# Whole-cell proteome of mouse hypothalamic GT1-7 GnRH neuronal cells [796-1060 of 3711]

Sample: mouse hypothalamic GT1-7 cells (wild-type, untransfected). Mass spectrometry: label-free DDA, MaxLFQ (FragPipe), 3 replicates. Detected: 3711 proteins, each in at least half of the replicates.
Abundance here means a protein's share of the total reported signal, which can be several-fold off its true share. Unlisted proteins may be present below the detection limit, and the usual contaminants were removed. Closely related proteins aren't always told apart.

Ndufa13 (NADH dehydrogenase [ubiquinone] 1 alpha subcomplex subunit 13) [Q9ERS2]: 0.023%; Timm8b (Mitochondrial import inner membrane translocase subunit Tim8 B) [P62077]: 0.023%; Snx2 (Sorting nexin-2) [Q9CWK8]: 0.023%; Cep170 (Centrosomal protein of 170 kDa) [Q6A065]: 0.023%; Ppp1cb (Serine/threonine-protein phosphatase PP1-beta catalytic subunit) [P62141]: 0.023%; Hsph1 (Heat shock protein 105 kDa) [Q61699]: 0.023%; Hat1 (Histone acetyltransferase type B catalytic subunit) [Q8BY71]: 0.023%; Lrpprc (Leucine-rich PPR motif-containing protein, mitochondrial) [Q6PB66]: 0.023%; Trmt112 (Multifunctional methyltransferase subunit TRM112-like protein) [Q9DCG9]: 0.023%; Slc25a12 (Electrogenic aspartate/glutamate antiporter SLC25A12, mitochondrial) [Q8BH59]: 0.023%; Septin5 (Septin-5) [Q9Z2Q6]: 0.023%; P3h1 (Prolyl 3-hydroxylase 1) [Q3V1T4]: 0.023%; Nsf (Vesicle-fusing ATPase) [P46460]: 0.023%; Eif3h (Eukaryotic translation initiation factor 3 subunit H) [Q91WK2]: 0.023%; Sfpq (Splicing factor, proline- and glutamine-rich) [Q8VIJ6]: 0.023%; Hspa2 (Heat shock-related 70 kDa protein 2) [P17156]: 0.023%; Ssb (Lupus La protein homolog) [P32067]: 0.023%.
Ubqln2 (Ubiquilin-2) [Q9QZM0]: 0.023%; Purb (Transcriptional regulator protein Pur-beta) [O35295]: 0.023%; Col4a1 (Collagen alpha-1(IV) chain) [P02463]: 0.023%; Psmd3 (26S proteasome non-ATPase regulatory subunit 3) [P14685]: 0.023%; Plec (Plectin) [Q9QXS1]: 0.023%; Gmds (GDP-mannose 4,6 dehydratase) [Q8K0C9]: 0.023%; Alad (Delta-aminolevulinic acid dehydratase) [P10518]: 0.023%; Spcs3 (Signal peptidase complex subunit 3) [Q6ZWQ7]: 0.023%; Pfdn6 (Prefoldin subunit 6) [Q03958]: 0.023%; Pdcd6 (Programmed cell death protein 6) [P12815]: 0.023%; Itga3 (Integrin alpha-3) [Q62470]: 0.023%; Gabarapl2 (Gamma-aminobutyric acid receptor-associated protein-like 2) [P60521]: 0.023%; Banf1 (Barrier-to-autointegration factor) [O54962]: 0.023%; Trim28 (Transcription intermediary factor 1-beta) [Q62318]: 0.023%; Igf2r (Cation-independent mannose-6-phosphate receptor) [Q07113]: 0.023%; Pgam5 (Serine/threonine-protein phosphatase PGAM5, mitochondrial) [Q8BX10]: 0.022%; Psmd5 (26S proteasome non-ATPase regulatory subunit 5) [Q8BJY1]: 0.022%.
Fam50a (Protein FAM50A) [Q9WV03]: 0.022%; Hnrnpa3 (Heterogeneous nuclear ribonucleoprotein A3) [Q8BG05]: 0.022%; Fech (Ferrochelatase, mitochondrial) [P22315]: 0.022%; Gsr (Glutathione reductase, mitochondrial) [P47791]: 0.022%; Sec61b (Protein transport protein Sec61 subunit beta) [Q9CQS8]: 0.022%; Fkbp8 (Peptidyl-prolyl cis-trans isomerase FKBP8) [O35465]: 0.022%; Hnrnpll (Heterogeneous nuclear ribonucleoprotein L-like) [Q921F4]: 0.022%; Stub1 (E3 ubiquitin-protein ligase CHIP) [Q9WUD1]: 0.022%; Twf1 (Twinfilin-1) [Q91YR1]: 0.022%; Arpc3 (Actin-related protein 2/3 complex subunit 3) [Q9JM76]: 0.022%; Sdhc (Succinate dehydrogenase cytochrome b560 subunit, mitochondrial) [Q9CZB0]: 0.022%; Fubp1 (Far upstream element-binding protein 1) [Q91WJ8]: 0.022%; Cbx3 (Chromobox protein homolog 3) [P23198]: 0.022%; Tap2 (Antigen peptide transporter 2) [P36371]: 0.022%; Gna11 (Guanine nucleotide-binding protein subunit alpha-11) [P21278]: 0.022%; Coro7 (Coronin-7) [Q9D2V7]: 0.022%; Sarnp (SAP domain-containing ribonucleoprotein) [Q9D1J3]: 0.022%.
Gatd3 (Glutamine amidotransferase-like class 1 domain-containing protein 3, mitochondrial) [Q9D172]: 0.022%; Mt1 (Metallothionein-1) [P02802]: 0.022%; Eif3l (Eukaryotic translation initiation factor 3 subunit L) [Q8QZY1]: 0.022%; Psmd1 (26S proteasome non-ATPase regulatory subunit 1) [Q3TXS7]: 0.022%; Gss (Glutathione synthetase) [P51855]: 0.022%; Khdrbs1 (KH domain-containing, RNA-binding, signal transduction-associated protein 1) [Q60749]: 0.022%; Neu1 (Sialidase-1) [O35657]: 0.022%; Sord (Sorbitol dehydrogenase) [Q64442]: 0.022%; Ruvbl1 (RuvB-like 1) [P60122]: 0.022%; Ergic3 (Endoplasmic reticulum-Golgi intermediate compartment protein 3) [Q9CQE7]: 0.022%; Galnt2 (Polypeptide N-acetylgalactosaminyltransferase 2) [Q6PB93]: 0.022%; Bax (Apoptosis regulator BAX) [Q07813]: 0.022%; Cand1 (Cullin-associated NEDD8-dissociated protein 1) [Q6ZQ38]: 0.022%; Adam10 (Disintegrin and metalloproteinase domain-containing protein 10) [O35598]: 0.022%; Tomm40 (Mitochondrial import receptor subunit TOM40 homolog) [Q9QYA2]: 0.021%; Uqcrfs1 (Cytochrome b-c1 complex subunit Rieske, mitochondrial) [Q9CR68]: 0.021%; Niban2 (Protein Niban 2) [Q8R1F1]: 0.021%.
Actr1b (Beta-centractin) [Q8R5C5]: 0.021%; Sucla2 (Succinate--CoA ligase [ADP-forming] subunit beta, mitochondrial) [Q9Z2I9]: 0.021%; Tfrc (Transferrin receptor protein 1) [Q62351]: 0.021%; Cops4 (COP9 signalosome complex subunit 4) [O88544]: 0.021%; Cadm1 (Cell adhesion molecule 1) [Q8R5M8]: 0.021%; Ebp (3-beta-hydroxysteroid-Delta(8),Delta(7)-isomerase) [P70245]: 0.021%; Ncstn (Nicastrin) [P57716]: 0.021%; Timm8a1 (Mitochondrial import inner membrane translocase subunit Tim8 A) [Q9WVA2]: 0.021%; Cdc37 (Hsp90 co-chaperone Cdc37) [Q61081]: 0.021%; Ilk (Scaffold protein ILK) [O55222]: 0.021%; Tm9sf3 (Transmembrane 9 superfamily member 3) [Q9ET30]: 0.021%; Atxn2l (Ataxin-2-like protein) [Q7TQH0]: 0.021%; Lin7c (Protein lin-7 homolog C) [O88952]: 0.021%; Palld (Palladin) [Q9ET54]: 0.021%; Hmgn5 (High mobility group nucleosome-binding domain-containing protein 5) [Q9JL35]: 0.021%; Pgm1 (Phosphoglucomutase-1) [Q9D0F9]: 0.021%; Ubxn4 (UBX domain-containing protein 4) [Q8VCH8]: 0.021%.
Lbr (Delta(14)-sterol reductase LBR) [Q3U9G9]: 0.021%; Ndufc2 (NADH dehydrogenase [ubiquinone] 1 subunit C2) [Q9CQ54]: 0.021%; Hexb (Beta-hexosaminidase subunit beta) [P20060]: 0.021%; Ide (Insulin-degrading enzyme) [Q9JHR7]: 0.021%; Rtcb (RNA-splicing ligase RtcB homolog) [Q99LF4]: 0.021%; Arl8b (ADP-ribosylation factor-like protein 8B) [Q9CQW2]: 0.021%; Ezr (Ezrin) [P26040]: 0.021%; Copz1 (Coatomer subunit zeta-1) [P61924]: 0.021%; Dnajc9 (DnaJ homolog subfamily C member 9) [Q91WN1]: 0.021%; Scamp1 (Secretory carrier-associated membrane protein 1) [Q8K021]: 0.021%; Cdv3 (Protein CDV3) [Q4VAA2]: 0.021%; Cisd2 (CDGSH iron-sulfur domain-containing protein 2) [Q9CQB5]: 0.021%; Mlec (Malectin) [Q6ZQI3]: 0.021%; Cdkn2c (Cyclin-dependent kinase 4 inhibitor C) [Q60772]: 0.021%; Caprin1 (Caprin-1) [Q60865]: 0.021%; Ak1 (Adenylate kinase isoenzyme 1) [Q9R0Y5]: 0.021%; Nampt (Nicotinamide phosphoribosyltransferase) [Q99KQ4]: 0.021%.
Eif3d (Eukaryotic translation initiation factor 3 subunit D) [O70194]: 0.021%; Ube2v1 (Ubiquitin-conjugating enzyme E2 variant 1) [Q9CZY3]: 0.021%; Sec31a (Protein transport protein Sec31A) [Q3UPL0]: 0.021%; Lsm8 (U6 snRNA-associated Sm-like protein LSm8) [Q6ZWM4]: 0.021%; Edf1 (Endothelial differentiation-related factor 1) [Q9JMG1]: 0.021%; Uqcrb (Cytochrome b-c1 complex subunit 7) [Q9D855]: 0.021%; Nceh1 (Neutral cholesterol ester hydrolase 1) [Q8BLF1]: 0.02%; Rars1 (Arginine--tRNA ligase, cytoplasmic) [Q9D0I9]: 0.02%; Magt1 (Dolichyl-diphosphooligosaccharide--protein glycosyltransferase subunit MAGT1) [Q9CQY5]: 0.02%; Colgalt1 (Procollagen galactosyltransferase 1) [Q8K297]: 0.02%; Rsu1 (Ras suppressor protein 1) [Q01730]: 0.02%; Pld3 (5'-3' exonuclease PLD3) [O35405]: 0.02%; Bin1 (Myc box-dependent-interacting protein 1) [O08539]: 0.02%; Aimp2 (Aminoacyl tRNA synthase complex-interacting multifunctional protein 2) [Q8R010]: 0.02%; Asns (Asparagine synthetase [glutamine-hydrolyzing]) [Q61024]: 0.02%; Pfdn1 (Prefoldin subunit 1) [Q9CWM4]: 0.02%; Hadh (Hydroxyacyl-coenzyme A dehydrogenase, mitochondrial) [Q61425]: 0.02%.
Lsm3 (U6 snRNA-associated Sm-like protein LSm3) [P62311]: 0.02%; Magoh (Protein mago nashi homolog) [P61327]: 0.02%; Lamtor1 (Ragulator complex protein LAMTOR1) [Q9CQ22]: 0.02%; Ciapin1 (Anamorsin) [Q8WTY4]: 0.02%; Sqstm1 (Sequestosome-1) [Q64337]: 0.02%; Jpt1 (Jupiter microtubule associated homolog 1) [P97825]: 0.02%; Hk1 (Hexokinase-1) [P17710]: 0.02%; Rbbp4 (Histone-binding protein RBBP4) [Q60972]: 0.02%; Rab9a (Ras-related protein Rab-9A) [Q9R0M6]: 0.02%; Coro1b (Coronin-1B) [Q9WUM3]: 0.02%; Cse1l (Exportin-2) [Q9ERK4]: 0.02%; Kgd4 (Alpha-ketoglutarate dehydrogenase component 4) [Q9CQX8]: 0.02%; Ctsz (Cathepsin Z) [Q9WUU7]: 0.02%; Ranbp3 (Ran-binding protein 3) [Q9CT10]: 0.02%; Strn3 (Striatin-3) [Q9ERG2]: 0.02%; Fbxo2 (F-box only protein 2) [Q80UW2]: 0.02%; C4b (Complement C4-B) [P01029]: 0.02%.
Acadsb (Short/branched chain specific acyl-CoA dehydrogenase, mitochondrial) [Q9DBL1]: 0.02%; Eno2 (Gamma-enolase) [P17183]: 0.019%; Atp6v1e1 (V-type proton ATPase subunit E 1) [P50518]: 0.019%; Gls (Glutaminase kidney isoform, mitochondrial) [D3Z7P3]: 0.019%; Psip1 (PC4 and SFRS1-interacting protein) [Q99JF8]: 0.019%; Ndufb10 (NADH dehydrogenase [ubiquinone] 1 beta subcomplex subunit 10) [Q9DCS9]: 0.019%; Cd47 (Leukocyte surface antigen CD47) [Q61735]: 0.019%; Umps (Uridine 5'-monophosphate synthase) [P13439]: 0.019%; Ehd1 (EH domain-containing protein 1) [Q9WVK4]: 0.019%; Sdcbp (Syntenin-1) [O08992]: 0.019%; Pea15 (Astrocytic phosphoprotein PEA-15) [Q62048]: 0.019%; B3glct (Beta-1,3-glucosyltransferase) [Q8BHT6]: 0.019%; Cfdp1 (Craniofacial development protein 1) [O88271]: 0.019%; Esyt1 (Extended synaptotagmin-1) [Q3U7R1]: 0.019%; Ppp2ca (Serine/threonine-protein phosphatase 2A catalytic subunit alpha isoform) [P63330]: 0.019%; Bag6 (Large proline-rich protein BAG6) [Q9Z1R2]: 0.019%; Dhx15 (ATP-dependent RNA helicase DHX15) [O35286]: 0.019%.
Tmed4 (Transmembrane emp24 domain-containing protein 4) [Q8R1V4]: 0.019%; Ostf1 (Osteoclast-stimulating factor 1) [Q62422]: 0.019%; Cd9 (CD9 antigen) [P40240]: 0.019%; Tm9sf4 (Transmembrane 9 superfamily member 4) [Q8BH24]: 0.019%; Clta (Clathrin light chain A) [O08585]: 0.019%; Yars1 (Tyrosine--tRNA ligase, cytoplasmic) [Q91WQ3]: 0.019%; Cpne3 (Copine-3) [Q8BT60]: 0.019%; Pex14 (Peroxisomal membrane protein PEX14) [Q9R0A0]: 0.019%; Plxnb2 (Plexin-B2) [B2RXS4]: 0.019%; Emc8 (ER membrane protein complex subunit 8) [O70378]: 0.019%; Ethe1 (Persulfide dioxygenase ETHE1, mitochondrial) [Q9DCM0]: 0.019%; Pcyox1 (Prenylcysteine oxidase 1) [Q9CQF9]: 0.019%; Sgta (Small glutamine-rich tetratricopeptide repeat-containing protein alpha) [Q8BJU0]: 0.019%; Arf5 (ADP-ribosylation factor 5) [P84084]: 0.019%; Abhd12 (Lysophosphatidylserine lipase ABHD12) [Q99LR1]: 0.019%; Slc25a11 (Mitochondrial 2-oxoglutarate/malate carrier protein) [Q9CR62]: 0.019%; Bak1 (Bcl-2 homologous antagonist/killer) [O08734]: 0.019%.
Pfdn5 (Prefoldin subunit 5) [Q9WU28]: 0.019%; Sar1b (Small COPII coat GTPase SAR1B) [Q9CQC9]: 0.019%; Abracl (Costars family protein ABRACL) [Q4KML4]: 0.019%; Abce1 (ATP-binding cassette sub-family E member 1) [P61222]: 0.019%; Nomo1 (BOS complex subunit NOMO1) [Q6GQT9]: 0.018%; Rheb (GTP-binding protein Rheb) [Q921J2]: 0.018%; Timm50 (Mitochondrial import inner membrane translocase subunit TIM50) [Q9D880]: 0.018%; Npepps (Puromycin-sensitive aminopeptidase) [Q11011]: 0.018%; Hars1 (Histidine--tRNA ligase, cytoplasmic) [Q61035]: 0.018%; Acaa2 (3-ketoacyl-CoA thiolase, mitochondrial) [Q8BWT1]: 0.018%; Copb2 (Coatomer subunit beta') [O55029]: 0.018%; Clptm1 (Putative lipid scramblase CLPTM1) [Q8VBZ3]: 0.018%; Hmgcl (Hydroxymethylglutaryl-CoA lyase, mitochondrial) [P38060]: 0.018%; Pdk3 ([Pyruvate dehydrogenase (acetyl-transferring)] kinase isozyme 3, mitochondrial) [Q922H2]: 0.018%; Tom1 (Target of Myb1 membrane trafficking protein) [O88746]: 0.018%; Etf1 (Eukaryotic peptide chain release factor subunit 1) [Q8BWY3]: 0.018%; Trappc3 (Trafficking protein particle complex subunit 3) [O55013]: 0.018%.
Iqgap1 (Ras GTPase-activating-like protein IQGAP1) [Q9JKF1]: 0.018%; Lims1 (LIM and senescent cell antigen-like-containing domain protein 1) [Q99JW4]: 0.018%; Dpp7 (Dipeptidyl peptidase 2) [Q9ET22]: 0.018%; Rfc4 (Replication factor C subunit 4) [Q99J62]: 0.018%; Timm9 (Mitochondrial import inner membrane translocase subunit Tim9) [Q9WV98]: 0.018%; Atp6v1h (V-type proton ATPase subunit H) [Q8BVE3]: 0.018%; Anxa7 (Annexin A7) [Q07076]: 0.018%; Dhrs1 (Dehydrogenase/reductase SDR family member 1) [Q99L04]: 0.018%; Dnm2 (Dynamin-2) [P39054]: 0.018%; Rangap1 (Ran GTPase-activating protein 1) [P46061]: 0.018%; Pola1 (DNA polymerase alpha catalytic subunit) [P33609]: 0.018%; Clpp (ATP-dependent Clp protease proteolytic subunit, mitochondrial) [O88696]: 0.018%; Ndufa10 (NADH dehydrogenase [ubiquinone] 1 alpha subcomplex subunit 10, mitochondrial) [Q99LC3]: 0.018%; Crip1 (Cysteine-rich protein 1) [P63254]: 0.018%; Prpsap2 (Phosphoribosyl pyrophosphate synthase-associated protein 2) [Q8R574]: 0.018%; Arpc5 (Actin-related protein 2/3 complex subunit 5) [Q9CPW4]: 0.018%; Tmx3 (Protein disulfide-isomerase TMX3) [Q8BXZ1]: 0.018%.
Anxa11 (Annexin A11) [P97384]: 0.018%; Mpp1 (55 kDa erythrocyte membrane protein) [P70290]: 0.018%; Scamp3 (Secretory carrier-associated membrane protein 3) [O35609]: 0.018%; Lman2 (Vesicular integral-membrane protein VIP36) [Q9DBH5]: 0.018%; Uba3 (NEDD8-activating enzyme E1 catalytic subunit) [Q8C878]: 0.018%; Myof (Myoferlin) [Q69ZN7]: 0.018%; Rhog (Rho-related GTP-binding protein RhoG) [P84096]: 0.017%; Mthfd2 (Bifunctional methylenetetrahydrofolate dehydrogenase/cyclohydrolase, mitochondrial) [P18155]: 0.017%; Anxa6 (Annexin A6) [P14824]: 0.017%; Afdn (Afadin) [Q9QZQ1]: 0.017%; Sdf2 (Stromal cell-derived factor 2) [Q9DCT5]: 0.017%; Rcc2 (Protein RCC2) [Q8BK67]: 0.017%; Degs1 (Sphingolipid delta(4)-desaturase DES1) [O09005]: 0.017%; Napa (Alpha-soluble NSF attachment protein) [Q9DB05]: 0.017%; Nln (Neurolysin, mitochondrial) [Q91YP2]: 0.017%; Copg1 (Coatomer subunit gamma-1) [Q9QZE5]: 0.017%; Dctn1 (Dynactin subunit 1) [O08788]: 0.017%.
Cnpy4 (Protein canopy homolog 4) [Q8BQ47]: 0.017%; Sri (Sorcin) [Q6P069]: 0.017%; Cdk4 (Cyclin-dependent kinase 4) [P30285]: 0.017%; Tmed2 (Transmembrane emp24 domain-containing protein 2) [Q9R0Q3]: 0.017%; Qdpr (Dihydropteridine reductase) [Q8BVI4]: 0.017%; Rab1b (Ras-related protein Rab-1B) [Q9D1G1]: 0.017%; Nipsnap2 (Protein NipSnap homolog 2) [O55126]: 0.017%; Tor1aip1 (Torsin-1A-interacting protein 1) [Q921T2]: 0.017%; Uso1 (General vesicular transport factor p115) [Q9Z1Z0]: 0.017%; Bzw1 (eIF5-mimic protein 2) [Q9CQC6]: 0.017%; Ddx19a (ATP-dependent RNA helicase DDX19A) [Q61655]: 0.017%; Ogdh (2-oxoglutarate dehydrogenase complex component E1) [Q60597]: 0.017%; Snx6 (Sorting nexin-6) [Q6P8X1]: 0.017%; Capns1 (Calpain small subunit 1) [O88456]: 0.017%; Sptbn1 (Spectrin beta chain, non-erythrocytic 1) [Q62261]: 0.017%; Cmc1 (COX assembly mitochondrial protein homolog) [Q9CPZ8]: 0.017%; Arhgef2 (Rho guanine nucleotide exchange factor 2) [Q60875]: 0.017%.
Ech1 (Delta(3,5)-Delta(2,4)-dienoyl-CoA isomerase, mitochondrial) [O35459]: 0.017%; Ddb1 (DNA damage-binding protein 1) [Q3U1J4]: 0.017%; Pura (Transcriptional activator protein Pur-alpha) [P42669]: 0.017%; Naxd (ATP-dependent (S)-NAD(P)H-hydrate dehydratase) [Q9CZ42]: 0.017%; Vwa5a (von Willebrand factor A domain-containing protein 5A) [Q99KC8]: 0.017%; Fstl1 (Follistatin-related protein 1) [Q62356]: 0.017%; Ufm1 (Ubiquitin-fold modifier 1) [P61961]: 0.017%; Mpc1 (Mitochondrial pyruvate carrier 1) [P63030]: 0.017%; Csnk2b (Casein kinase II subunit beta) [P67871]: 0.017%; Stt3b (Dolichyl-diphosphooligosaccharide--protein glycosyltransferase subunit STT3B) [Q3TDQ1]: 0.017%; Atp1a4 (Sodium/potassium-transporting ATPase subunit alpha-4) [Q9WV27]: 0.017%; Txnrd1 (Thioredoxin reductase 1, cytoplasmic) [Q9JMH6]: 0.017%; U2af2 (Splicing factor U2AF 65 kDa subunit) [P26369]: 0.017%; Smap (Small acidic protein) [Q9R0P4]: 0.017%; Fermt2 (Fermitin family homolog 2) [Q8CIB5]: 0.017%; Mxra7 (Matrix-remodeling-associated protein 7) [Q9CZH7]: 0.017%; Apoo (MICOS complex subunit Mic26) [Q9DCZ4]: 0.017%.
Reps1 (RalBP1-associated Eps domain-containing protein 1) [O54916]: 0.017%; Epb41l1 (Band 4.1-like protein 1) [Q9Z2H5]: 0.017%; Map1lc3a (Microtubule-associated protein 1 light chain 3 alpha) [Q91VR7]: 0.017%; Sts (Steryl-sulfatase) [P50427]: 0.017%; Atp6v1f (V-type proton ATPase subunit F) [Q9D1K2]: 0.017%; Hibadh (3-hydroxyisobutyrate dehydrogenase, mitochondrial) [Q99L13]: 0.017%; Lsm6 (U6 snRNA-associated Sm-like protein LSm6) [P62313]: 0.017%; Chchd2 (Coiled-coil-helix-coiled-coil-helix domain-containing protein 2) [Q9D1L0]: 0.017%; Ndufb3 (NADH dehydrogenase [ubiquinone] 1 beta subcomplex subunit 3) [Q9CQZ6]: 0.017%; Glb1 (Beta-galactosidase) [P23780]: 0.017%.